# SLC25A15 – Uncharacterized protein, Gallus gallus

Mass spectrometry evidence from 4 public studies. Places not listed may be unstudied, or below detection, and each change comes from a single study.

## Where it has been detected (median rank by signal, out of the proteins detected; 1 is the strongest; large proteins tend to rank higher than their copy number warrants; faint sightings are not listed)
* DT40 cells  no. 3800 of 6100 (1 study)
* chondrogenic micromass culture  no. 3800 of 5900 (1 study)
* midbrain  no. 3800 of 5800 (1 study)

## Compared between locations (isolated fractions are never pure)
* migrasomes (trypsin) vs cell body [Gallus gallus embryo cells]: 1.7x higher (n=2)